## epg-7 – Ectopic P Granules in Caenorhabditis elegans

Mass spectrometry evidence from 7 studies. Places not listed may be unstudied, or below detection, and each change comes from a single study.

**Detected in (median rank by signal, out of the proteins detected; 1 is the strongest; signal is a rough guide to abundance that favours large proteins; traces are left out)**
• young adult [no. 2700 of 5200 (2 studies)]
• whole organism [no. 2600 of 4500 (1 study)]
• whole animal [no. 4100 of 6000 (1 study)]

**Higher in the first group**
• insoluble protein aggregates from Caenorhabditis elegans; day 6 vs day 0, wild type: 1.5× (n=3)

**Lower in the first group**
• whole daf-2(e1370) mutant Caenorhabditis elegans larvae; L3 larvae (exiting dauer) vs dauer larvae: quantified only in dauer (n=3)

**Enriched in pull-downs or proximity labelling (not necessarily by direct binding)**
• antiserum co-immunoprecipitations from lysate of mixed-stage Caenorhabditis elegans worms; Sip1 pull-down vs pre-immune serum control, at 20 °C: quantified only in Sip1 20 °C (n=3)
• antiserum co-immunoprecipitations from lysate of mixed-stage Caenorhabditis elegans worms; Hsp16.2 pull-down vs pre-immune serum control, at 20 °C: quantified only in Hsp16.2 20 °C (n=3)